# Xenopus tropicalis s100a10 (Protein S100-A10)

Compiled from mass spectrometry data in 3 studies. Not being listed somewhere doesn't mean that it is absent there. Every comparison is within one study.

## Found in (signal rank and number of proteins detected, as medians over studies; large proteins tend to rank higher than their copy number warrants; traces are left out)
* stratum corneum: no. 77 of 290 (1 study)
* toe tip: no. 320 of 2300 (1 study)
* back skin: no. 500 of 2100 (1 study)
* toe tip with claw: no. 620 of 2100 (1 study)

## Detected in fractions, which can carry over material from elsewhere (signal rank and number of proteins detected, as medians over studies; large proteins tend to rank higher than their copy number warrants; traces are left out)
* skin, stratum corneum: no. 240 of 1200 (1 study)